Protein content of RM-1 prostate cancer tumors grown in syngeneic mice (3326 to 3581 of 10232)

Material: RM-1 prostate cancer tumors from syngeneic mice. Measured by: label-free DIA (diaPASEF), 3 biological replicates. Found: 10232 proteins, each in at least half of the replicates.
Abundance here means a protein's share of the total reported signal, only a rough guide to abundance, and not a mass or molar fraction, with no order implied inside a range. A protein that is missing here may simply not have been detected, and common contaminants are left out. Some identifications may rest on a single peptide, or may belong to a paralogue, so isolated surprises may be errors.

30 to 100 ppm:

Aarsd1
Abcb1b
Abraxas2
Acbd5
Actr1b
Acy1
Adamts16
Aif1
Aifm2
Aim2
Akap1
Akap8l
Alg11
Alkbh3
Amdhd2
Ankle2
Apaf1
Appl2
Arap1
Arhgap10
Arhgap45
Arid1a
Arid1b
Arsb
Aspn
Atg7
Atp2a3
Atp6ap1
Atp6v1d
Atpaf2
Atxn7l3b
Aup1
Bag1
Baz1a
Baz2a
Bcap29
Bcat1
C5
Camk4
Casp7
Cbx5
Ccs
Cd2ap
Cdc42bpb
Cdkn2aipnl
Cep131
Cfi
Chaf1b
Chid1
Chlsn
Clgn
Clk4
Clybl
Coq9
Cox20
Cpox
Cpxm2
Ctc1
Ctr9
Ctsg
Cwc22
Cyth4
Dhrs4
Dhrs7
Dhx57
Dmac2
Dnmt3a
Dock9
Dpy19l1
Dst
Eif2b4
Emc10
Epb41l1
Erlec1
Etv6
Fadd
Fblim1
Fbln1
Fbxw8
Fkbp7
Gatad2a
Gmfb
Golph3
Golph3l
Gosr1
Gstz1
Gyg1
Gzmf
Gzmg
H2-Ab1
Hddc2
Hdgfl3
Herc4
Hgsnat
Hpf1
Il1rap
Impact
Ints3
Irf2bpl
Isg20l2
Itga11
Itprip
Itsn1
Jtb
Kdsr
Kif2c
Lactb2
Lemd3
Lrch3
Lrrc41
Lrrfip2
Ltn1
Lyz2
Mad1l1
Man1b1
Map2k3
Mapk1ip1l
Mapkapk2
Mbd3
Mcat
Med12l
Med17
Micu1
Morf4l2
Mpc2
Mrpl10
Mrpl20
Mrpl27
Mrpl44
Mrps26
Mrps33
Msmo1
mt-Co3
Mtnd4
Mtor
Mycbp2
Myo9a
Naa20
Naa35
Nck2
Ndufaf3
Nelfa
Nemp1
Neu1
Nfic
Ngly1
Nherf2
Nipbl
Nme3
Nme4
Nmt2
Nol7
Nop53
Nubp1
Nxt2
Oaf
Oas3
Otud4
Pacs1
Pak1ip1
Patz1
Pcm1
Pdcd4
Pea15
Pelo
Pik3c2a
Plcb3
Pld3
Pola2
Polr1f
Pomgnt1
Ppp2r1b
Ppt2
Prkab1
Prkca
Prrc1
Psme4
Ptk7
Q91V76 Ester hydrolase C11orf54 homolog
Qsox2
Rab13
Rab3d
Rabgap1
Rai1
Ralgapa1
Rap2c
Rb1cc1
Rbm27
Rbm34
Rbm38
Rbsn
Ripor1
Rpp25l
Rpp30
Rrp8
S100a16
Scarb2
Scyl2
Sdad1
Serpinb8
Serping1
Sh3bp1
Slc38a1
Slc39a7
Smg7
Smndc1
Snapin
Spats2
Stambp
Stk10
Sumf2
Supv3l1
Syap1
Synpo
Tamm41
Taok3
Tapbpl
Tbc1d10a
Tbrg1
Tefm
Tex2
Tgoln1
Thoc3
Timp1
Tmem160
Tmem30a
Tmprss6
Tns1
Toe1
Tomm5
Tor1a
Trappc4
Trmt5
Trmt61a
Trmu
Ttc39b
Ubac2
Ufsp2
Unc45a
Urb1
Usp8
Vamp7
Vps16
Vps4a
Vrk2
Vwa8
Wapl
Wdr48
Wipi1
Xpot
Xrn1
Zc3h13
Zcchc3
Zdhhc21
Zswim8
Zw10